== BP3528, Cys/Met metabolism PLP-dependent enzyme in Bordetella pertussis [Q7VTK3] ==

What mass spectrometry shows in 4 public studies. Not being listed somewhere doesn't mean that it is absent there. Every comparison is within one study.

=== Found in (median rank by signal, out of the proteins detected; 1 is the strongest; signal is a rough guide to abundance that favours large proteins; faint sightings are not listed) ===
cultured cells [no. 610 of 1500 (4 studies, 270 to 770)]

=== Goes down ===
hfq deletion vs wild type, both in iron-depleted medium [Bordetella pertussis Tohama I cultured in Steiner-Scholte medium]: 1.5× (n=4)
iron-depleted vs iron-replete medium, wild type [Bordetella pertussis Tohama I cultured in Steiner-Scholte medium]: 2× (n=4)
iron-depleted vs iron-replete medium, hfq mutant [Bordetella pertussis Tohama I cultured in Steiner-Scholte medium]: 3.1× (n=4)